# Liver coenzyme A and short-chain acyl-CoAs after GalNAc-siRNA knockdown of ChREBP in rats

ChREBP is a transcription factor that activates carbohydrate and lipid metabolism genes in response to dietary sugar. Male obese-prone rats on a high-fat, high-sucrose diet received a hepatocyte-targeted GalNAc-siRNA against ChREBP or a non-targeting control. Free CoA and short-chain acyl-CoAs were measured in acid extracts of rapidly frozen liver.

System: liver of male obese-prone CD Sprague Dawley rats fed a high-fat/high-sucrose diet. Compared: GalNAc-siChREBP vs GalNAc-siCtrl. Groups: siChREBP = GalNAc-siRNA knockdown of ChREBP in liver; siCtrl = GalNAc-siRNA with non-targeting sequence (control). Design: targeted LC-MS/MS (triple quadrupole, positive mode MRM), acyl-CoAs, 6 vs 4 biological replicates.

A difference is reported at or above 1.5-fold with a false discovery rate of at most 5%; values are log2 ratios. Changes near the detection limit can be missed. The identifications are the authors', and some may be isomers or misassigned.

Of 5 compounds tested, none was higher and 4 lower in “siChREBP” than in “siCtrl”.

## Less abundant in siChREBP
molecule	log2 ratio	replicates agreeing
Coenzyme A	-1.3	6/6
Butyryl-CoA	-1.0	6/6
Propionyl-CoA	-0.8	6/6
Acetyl-CoA	-0.8	6/6

Free CoA and acetyl-, propionyl- and butyryl-CoA are all lower with ChREBP knockdown, which fits reduced expression of CoA biosynthesis genes. Malonyl-CoA, the lipogenic acyl-CoA, is not among the changed species.